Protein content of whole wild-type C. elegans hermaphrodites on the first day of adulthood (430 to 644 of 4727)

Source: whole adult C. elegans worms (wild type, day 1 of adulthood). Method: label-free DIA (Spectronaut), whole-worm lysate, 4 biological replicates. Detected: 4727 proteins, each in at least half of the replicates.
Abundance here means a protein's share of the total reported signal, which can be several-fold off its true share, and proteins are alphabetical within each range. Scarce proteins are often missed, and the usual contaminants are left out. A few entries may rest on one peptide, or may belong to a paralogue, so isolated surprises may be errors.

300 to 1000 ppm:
{"Symbol": "aars-2", "Protein": "Alanine--tRNA ligase, cytoplasmic"}
{"Symbol": "acbp-3", "Protein": "Acyl-CoA-binding protein homolog 3"}
{"Symbol": "acdh-10", "Protein": "Probable medium-chain specific acyl-CoA dehydrogenase 10, mitochondrial"}
{"Symbol": "acdh-3", "Protein": "Acyl CoA DeHydrogenase"}
{"Symbol": "acp-6", "Protein": "ACid Phosphatase family"}
{"Symbol": "adss-1", "Protein": "Adenylosuccinate synthetase"}
{"Symbol": "alh-12", "Protein": "ALdehyde deHydrogenase"}
{"Symbol": "alh-6", "Protein": "ALdehyde deHydrogenase"}
{"Symbol": "asg-1", "Protein": "Probable ATP synthase subunit g 1, mitochondrial"}
{"Symbol": "B0491.5", "Protein": "Complex I-B14.7"}
{"Symbol": "C06G3.5", "Protein": "adenosine deaminase"}
{"Symbol": "C16A3.5", "Protein": "NADH dehydrogenase [ubiquinone] 1 beta subcomplex subunit 9"}
{"Symbol": "C17F4.7", "Protein": "MD-2-related lipid-recognition domain-containing protein"}
{"Symbol": "C23G10.2", "Protein": "RutC family protein C23G10.2"}
{"Symbol": "C32F10.8", "Protein": "alanine transaminase"}
{"Symbol": "C48E7.1", "Protein": "Uncharacterized protein"}
{"Symbol": "cct-3", "Protein": "T-complex protein 1 subunit gamma"}
{"Symbol": "cct-4", "Protein": "T-complex protein 1 subunit delta"}
{"Symbol": "cct-8", "Protein": "T-complex protein 1 subunit theta"}
{"Symbol": "cdc-37", "Protein": "Probable Hsp90 co-chaperone cdc37"}
{"Symbol": "cdc-48.1", "Protein": "Transitional endoplasmic reticulum ATPase homolog 1"}
{"Symbol": "CELE_D1086.11", "Protein": "DUF19 domain-containing protein"}
{"Symbol": "CELE_E01G4.6", "Protein": "CPG4 domain-containing protein"}
{"Symbol": "CELE_F17E9.5", "Protein": "DUF7087 domain-containing protein"}
{"Symbol": "CELE_F29C4.2", "Protein": "Mitochondrial cytochrome c oxidase subunit VIc/VIIs domain-containing protein"}
{"Symbol": "CELE_F31D4.9", "Protein": "NADH dehydrogenase [ubiquinone] 1 alpha subcomplex subunit 1"}
{"Symbol": "CELE_F44E5.1", "Protein": "ATP synthase subunit e, mitochondrial"}
{"Symbol": "CELE_K06G5.1", "Protein": "VWFA domain-containing protein"}
{"Symbol": "CELE_K07E3.4", "Protein": "formate--tetrahydrofolate ligase"}
{"Symbol": "CELE_K08E3.5", "Protein": "UTP--glucose-1-phosphate uridylyltransferase"}
{"Symbol": "CELE_K11H12.7", "Protein": "Protein sleepless"}
{"Symbol": "CELE_K12C11.1", "Protein": "Xaa-Pro dipeptidase"}
{"Symbol": "CELE_R151.2", "Protein": "ribose-phosphate diphosphokinase"}
{"Symbol": "CELE_T08H10.1", "Protein": "NADP-dependent oxidoreductase domain-containing protein"}
{"Symbol": "CELE_T24B8.3", "Protein": "Prothymosin alpha"}
{"Symbol": "CELE_W09C5.8", "Protein": "Cytochrome c oxidase subunit 4"}
{"Symbol": "CELE_Y105C5B.5", "Protein": "DUF4440 domain-containing protein"}
{"Symbol": "CELE_Y37E3.17", "Protein": "Dimethylglycine dehydrogenase, mitochondrial"}
{"Symbol": "CELE_Y38E10A.17", "Protein": "DUF3945 domain-containing protein"}
{"Symbol": "CELE_Y43F8B.1", "Protein": "Prion-like-(Q/N-rich)-domain-bearing protein"}
{"Symbol": "CELE_Y69E1A.5", "Protein": "Phosphatidylethanolamine-binding protein"}
{"Symbol": "CELE_ZK1055.7", "Protein": "Protein F37C4.5"}
{"Symbol": "CELE_ZK1321.4", "Protein": "PDZ domain-containing protein"}
{"Symbol": "cey-1", "Protein": "C. Elegans Y-box"}
{"Symbol": "chd-7", "Protein": "Chromodomain and Helicase Domain protein"}
{"Symbol": "clik-2", "Protein": "Calponin-like protein clik-2"}
{"Symbol": "col-181", "Protein": "COLlagen"}
{"Symbol": "cpg-2", "Protein": "Chondroitin proteoglycan-2"}
{"Symbol": "cpr-6", "Protein": "Cathepsin B-like cysteine proteinase 6"}
{"Symbol": "cth-1", "Protein": "CystaTHionine gamma lyase"}
{"Symbol": "cth-2", "Protein": "Putative cystathionine gamma-lyase 2"}
{"Symbol": "cwf-19L1", "Protein": "CWF19-like protein 1 homolog"}
{"Symbol": "cyc-1", "Protein": "CYtochrome C"}
{"Symbol": "cyn-3", "Protein": "Peptidyl-prolyl cis-trans isomerase 3"}
{"Symbol": "cysl-2", "Protein": "Bifunctional L-3-cyanoalanine synthase/cysteine synthase"}
{"Symbol": "dao-2", "Protein": "Dauer or Aging adult Overexpression"}
{"Symbol": "ddp-1", "Protein": "Mitochondrial import inner membrane translocase subunit Tim8"}
{"Symbol": "dhs-28", "Protein": "DeHydrogenases, Short chain"}
{"Symbol": "dlst-1", "Protein": "DihydroLipoamide S-SuccinylTransferase"}
{"Symbol": "ech-1.2", "Protein": "Enoyl-CoA Hydratase"}
{"Symbol": "F09B12.3", "Protein": "Putative phospholipase B-like 2"}
{"Symbol": "F13E6.1", "Protein": "Uncharacterized protein F13E6.1"}
{"Symbol": "F49C12.11", "Protein": "Translation machinery-associated protein 7 homolog"}
{"Symbol": "F53E2.2", "Protein": "Actin-depolymerizing factor 1, isoforms a/b"}
{"Symbol": "fkb-1", "Protein": "Peptidylprolyl isomerase"}
{"Symbol": "fkb-2", "Protein": "Peptidylprolyl isomerase"}
{"Symbol": "fkb-5", "Protein": "Peptidylprolyl isomerase"}
{"Symbol": "ftn-2", "Protein": "Ferritin"}
{"Symbol": "gale-1", "Protein": "UDP-glucose 4-epimerase"}
{"Symbol": "gcst-1", "Protein": "Aminomethyltransferase"}
{"Symbol": "glh-1", "Protein": "ATP-dependent RNA helicase glh-1"}
{"Symbol": "glp-4", "Protein": "Valine--tRNA ligase"}
{"Symbol": "gmpr-1", "Protein": "GMP reductase"}
{"Symbol": "gpb-1", "Protein": "Guanine nucleotide-binding protein subunit beta-1"}
{"Symbol": "gpdh-2", "Protein": "Probable glycerol-3-phosphate dehydrogenase 2"}
{"Symbol": "gpx-2", "Protein": "Glutathione peroxidase 2"}
{"Symbol": "gst-20", "Protein": "Glutathione S-Transferase"}
{"Symbol": "hel-1", "Protein": "Spliceosome RNA helicase DDX39B homolog"}
{"Symbol": "hmg-1.1", "Protein": "HMG box domain-containing protein"}
{"Symbol": "hmg-11", "Protein": "HMG"}
{"Symbol": "hpd-1", "Protein": "4-hydroxyphenylpyruvate dioxygenase"}
{"Symbol": "hphd-1", "Protein": "Hydroxyacid-oxoacid transhydrogenase, mitochondrial"}
{"Symbol": "hpo-40", "Protein": "Hypersensitive to pore-forming toxin protein 40"}
{"Symbol": "hprt-1", "Protein": "Hypoxanthine PhosphoRibosylTransferase homolog"}
{"Symbol": "hsp-110", "Protein": "Heat shock protein 110"}
{"Symbol": "hsp-25", "Protein": "Heat Shock Protein"}
{"Symbol": "iars-1", "Protein": "Isoleucine--tRNA ligase, cytoplasmic"}
{"Symbol": "idhg-1", "Protein": "Isocitrate dehydrogenase"}
{"Symbol": "ifa-3", "Protein": "Intermediate filament protein ifa-3"}
{"Symbol": "iff-2", "Protein": "Eukaryotic translation initiation factor 5A-2"}
{"Symbol": "ilys-3", "Protein": "Invertebrate-type lysozyme 3"}
{"Symbol": "ilys-5", "Protein": "Invertebrate LYSozyme"}
{"Symbol": "imb-3", "Protein": "IMportin Beta family"}
{"Symbol": "ipgm-1", "Protein": "2,3-bisphosphoglycerate-independent phosphoglycerate mutase"}
{"Symbol": "jmjd-5", "Protein": "JuMonJi (Transcription factor) Domain protein"}
{"Symbol": "kin-2", "Protein": "cAMP-dependent protein kinase regulatory subunit"}
{"Symbol": "larp-1", "Protein": "La-related protein 1"}
{"Symbol": "ldh-1", "Protein": "L-lactate dehydrogenase"}
{"Symbol": "let-70", "Protein": "Ubiquitin-conjugating enzyme E2 2"}
{"Symbol": "maph-1.1", "Protein": "Microtubule-associated protein homolog maph-1.1"}
{"Symbol": "mars-1", "Protein": "Methionyl Amino-acyl tRNA Synthetase"}
{"Symbol": "mbf-1", "Protein": "MBF (Multiprotein bridging factor) transcriptional coactivator"}
{"Symbol": "mel-32", "Protein": "Serine hydroxymethyltransferase"}
{"Symbol": "mlc-4", "Protein": "Myosin regulatory light chain"}
{"Symbol": "msp-78", "Protein": "Major sperm protein 78"}
{"Symbol": "mtch-1", "Protein": "MiTochondrial Carrier Homolog"}
{"Symbol": "mua-6", "Protein": "Intermediate filament protein ifa-2"}
{"Symbol": "nduf-5", "Protein": "NADH Ubiquinone oxidoreductase Fe-S protein"}
{"Symbol": "ndus-8", "Protein": "Probable NADH dehydrogenase [ubiquinone] iron-sulfur protein 8, mitochondrial"}
{"Symbol": "nex-1", "Protein": "Annexin"}
{"Symbol": "nkb-3", "Protein": "Probable sodium/potassium-transporting ATPase subunit beta-3"}
{"Symbol": "nlp-31/nlp-29/nlp-28", "Protein": "Neuropeptide-like protein 31"}
{"Symbol": "nol-5", "Protein": "NucleOLar protein"}
{"Symbol": "nol-56", "Protein": "Nucleolar protein 56"}
{"Symbol": "nucl-1", "Protein": "Nucleolin homolog 1"}
{"Symbol": "nuo-5", "Protein": "NADH Ubiquinone Oxidoreductase"}
{"Symbol": "oxy-5", "Protein": "Uncharacterized protein"}
{"Symbol": "pam-1", "Protein": "Puromycin-sensitive aminopeptidase"}
{"Symbol": "pbs-5", "Protein": "Proteasome subunit pbs-5"}
{"Symbol": "pcn-1", "Protein": "Proliferating cell nuclear antigen"}
{"Symbol": "pfn-2", "Protein": "Profilin-2"}
{"Symbol": "plp-1", "Protein": "Transcriptional activator plp-1"}
{"Symbol": "pyk-1", "Protein": "Pyruvate kinase"}
{"Symbol": "rab-11.1", "Protein": "Ras-related protein rab-11.1"}
{"Symbol": "rad-23", "Protein": "UV excision repair protein RAD23"}
{"Symbol": "ret-1", "Protein": "Reticulon-like protein"}
{"Symbol": "rme-1", "Protein": "Receptor Mediated Endocytosis"}
{"Symbol": "rpl-29", "Protein": "60S ribosomal protein L29"}
{"Symbol": "rpt-5", "Protein": "26S protease regulatory subunit 6A"}
{"Symbol": "sams-3", "Protein": "Probable S-adenosylmethionine synthase 3"}
{"Symbol": "sgt-1", "Protein": "Small Glutamine-rich Tetratrico repeat protein"}
{"Symbol": "sti-1", "Protein": "Stress-induced-phosphoprotein 1"}
{"Symbol": "sup-1", "Protein": "Protein SUP-1"}
{"Symbol": "T25B9.9", "Protein": "6-phosphogluconate dehydrogenase, decarboxylating"}
{"Symbol": "tag-18", "Protein": "Uncharacterized protein"}
{"Symbol": "tomm-20", "Protein": "Mitochondrial import receptor subunit TOM20 homolog"}
{"Symbol": "tomm-40", "Protein": "Mitochondrial import receptor subunit TOM40 homolog"}
{"Symbol": "trap-4", "Protein": "TRanslocon-Associated Protein"}
{"Symbol": "tth-1", "Protein": "Thymosin beta"}
{"Symbol": "ttr-18", "Protein": "TransThyretin-Related family domain"}
{"Symbol": "ttr-47", "Protein": "TransThyretin-Related family domain"}
{"Symbol": "twk-9", "Protein": "TWiK family of potassium channels"}
{"Symbol": "ucr-2.1", "Protein": "Ubiquinol-Cytochrome c oxidoReductase complex"}
{"Symbol": "ule-2", "Protein": "Uterine Lumin Expressed/locailized"}
{"Symbol": "ule-3", "Protein": "Uterine Lumin Expressed/locailized"}
{"Symbol": "upb-1", "Protein": "UreidoPropionase Beta"}
{"Symbol": "vha-11", "Protein": "V-type proton ATPase subunit C"}
{"Symbol": "vha-14", "Protein": "V-type proton ATPase subunit D"}
{"Symbol": "vha-15", "Protein": "Probable V-type proton ATPase subunit H 2"}
{"Symbol": "vha-20", "Protein": "Vacuolar H ATPase"}
{"Symbol": "vha-9", "Protein": "Probable V-type proton ATPase subunit F"}
{"Symbol": "Y45F10C.4", "Protein": "UPF0375 protein Y45F10C.4"}
{"Symbol": "Y48A6B.3", "Protein": "Putative H/ACA ribonucleoprotein complex subunit 2-like protein"}
{"Symbol": "ZC434.8", "Protein": "Probable arginine kinase ZC434.8"}
{"Symbol": "ZK1307.1", "Protein": "Uncharacterized protein ZK1307.1"}

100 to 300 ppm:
{"Symbol": "arf-3", "Name": "ADP-Ribosylation Factor related"}
{"Symbol": "B0334.3", "Name": "2-hydroxyacyl-CoA lyase"}
{"Symbol": "B0513.4", "Name": "Transposase"}
{"Symbol": "ben-1", "Name": "Tubulin beta chain"}
{"Symbol": "C02D5.4", "Name": "Glutathione S-transferase omega"}
{"Symbol": "ccg-1", "Name": "Conserved Cysteine/Glycine domain protein"}
{"Symbol": "cct-1", "Name": "T-complex protein 1 subunit alpha"}
{"Symbol": "cct-5", "Name": "T-complex protein 1 subunit epsilon"}
{"Symbol": "CELE_F32A11.1", "Name": "Mitochondrial import inner membrane translocase subunit Tim21"}
{"Symbol": "CELE_F37C12.3", "Name": "Acyl carrier protein"}
{"Symbol": "CELE_F55B11.2", "Name": "DUF19 domain-containing protein"}
{"Symbol": "CELE_F55B11.3", "Name": "DUF19 domain-containing protein"}
{"Symbol": "CELE_F56F11.4", "Name": "AAA+ ATPase domain-containing protein"}
{"Symbol": "CELE_K08E4.6", "Name": "GOLD domain-containing protein"}
{"Symbol": "CELE_R05H5.3", "Name": "protein-disulfide reductase"}
{"Symbol": "CELE_T02G5.7", "Name": "Acetyl-CoA C-acetyltransferase"}
{"Symbol": "CELE_T25C12.3", "Name": "C-type LECtin"}
{"Symbol": "CELE_Y34B4A.9", "Name": "DUF19 domain-containing protein"}
{"Symbol": "CELE_Y71F9AL.9", "Name": "CUE domain-containing protein"}
{"Symbol": "CELE_ZK856.7", "Name": "Secreted protein"}
{"Symbol": "cey-3", "Name": "C. Elegans Y-box"}
{"Symbol": "chdp-1", "Name": "Calponin homology domain-containing protein"}
{"Symbol": "cpn-1", "Name": "CPN-1"}
{"Symbol": "cpz-1", "Name": "Cathepsin Z-1"}
{"Symbol": "cul-1", "Name": "Cullin-1"}
{"Symbol": "cysl-3", "Name": "Cysteine synthase 3"}
{"Symbol": "daf-22", "Name": "Non-specific lipid-transfer protein-like 2"}
{"Symbol": "dre-1", "Name": "F-box protein dre-1"}
{"Symbol": "ech-5", "Name": "Enoyl-CoA Hydratase"}
{"Symbol": "egl-45", "Name": "Eukaryotic translation initiation factor 3 subunit A"}
{"Symbol": "fip-5", "Name": "Fungus-Induced Protein"}
{"Symbol": "garr-1", "Name": "Probable H/ACA ribonucleoprotein complex subunit 1-like protein"}
{"Symbol": "gpd-1", "Name": "Glyceraldehyde-3-phosphate dehydrogenase 1"}
{"Symbol": "gsr-1", "Name": "Glutathione reductase, mitochondrial"}
{"Symbol": "hpo-8", "Name": "Very-long-chain (3R)-3-hydroxyacyl-CoA dehydratase hpo-8"}
{"Symbol": "lpd-5", "Name": "LiPid Depleted"}
{"Symbol": "mccc-1", "Name": "MethylCrotonoyl-Coenzyme A Carboxylase (Alpha)"}
{"Symbol": "mce-1", "Name": "Methylmalonyl-CoA Epimerase"}
{"Symbol": "nuo-2", "Name": "NADH Ubiquinone Oxidoreductase"}
{"Symbol": "ostb-1", "Name": "Dolichyl-diphosphooligosaccharide--protein glycosyltransferase 48 kDa subunit"}
{"Symbol": "pbs-7", "Name": "Proteasome subunit beta"}
{"Symbol": "pdi-6", "Name": "Protein disulfide-isomerase A6 homolog"}
{"Symbol": "prx-12", "Name": "Peroxisome assembly protein 12"}
{"Symbol": "rab-6.1", "Name": "Ras-related protein rab-6.1"}
{"Symbol": "rabx-5", "Name": "RAB eXchange factor"}
{"Symbol": "rpn-13", "Name": "Proteasomal ubiquitin receptor ADRM1 homolog"}
{"Symbol": "rpn-5", "Name": "Proteasome Regulatory Particle, Non-ATPase-like"}
{"Symbol": "rps-12", "Name": "Small ribosomal subunit protein eS12"}
{"Symbol": "rpt-3", "Name": "Probable 26S proteasome regulatory subunit 6B"}
{"Symbol": "rsp-6", "Name": "Probable splicing factor, arginine/serine-rich 6"}
{"Symbol": "sars-1", "Name": "Probable serine--tRNA ligase, cytoplasmic"}
{"Symbol": "suca-1", "Name": "Succinate--CoA ligase [ADP-forming] subunit beta, mitochondrial"}
{"Symbol": "ttr-24", "Name": "TransThyretin-Related family domain"}
{"Symbol": "ttr-45", "Name": "TransThyretin-Related family domain"}
{"Symbol": "ttr-50", "Name": "TransThyretin-Related family domain"}
{"Symbol": "ubql-1", "Name": "Ubiquilin"}
{"Symbol": "ufm-1", "Name": "Ubiquitin-fold modifier 1"}
{"Symbol": "urm-1", "Name": "Ubiquitin-related modifier 1 homolog"}
{"Symbol": "vha-5", "Name": "V-type proton ATPase 116 kDa subunit a 2"}
{"Symbol": "zig-12", "Name": "2 (Zwei) IG domain protein"}